Title: Sus scrofa XP_020946648.1 – microfibrillar-associated protein 5 isoform X3

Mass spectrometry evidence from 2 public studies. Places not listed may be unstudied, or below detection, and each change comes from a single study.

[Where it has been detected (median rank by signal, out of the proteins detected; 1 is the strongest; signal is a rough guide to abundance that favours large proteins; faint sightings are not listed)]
- skeletal muscle | #860 of 2100 (1 study)
- skeletal muscle (thigh) | #880 of 1700 (1 study)
- heart | #910 of 1700 (1 study)
- skeletal muscle (upper arm) | #910 of 1600 (1 study)

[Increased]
- skeletal muscle of domestic pigs; DMD exon 52 deletion vs wild type, younger than 1 week: 2.5× (n=4)